# MGAL_10B072750, Small ribosomal subunit protein uS5, Mytilus galloprovincialis [A0A8B6HN22]

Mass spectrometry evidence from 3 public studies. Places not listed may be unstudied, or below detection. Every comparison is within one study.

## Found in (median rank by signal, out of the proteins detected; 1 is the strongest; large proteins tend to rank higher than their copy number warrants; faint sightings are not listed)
oocytes; rank 110 of 2700 (1 study)
gill; rank 270 of 3600 (1 study)
hemocytes; rank 240 of 1100 (1 study)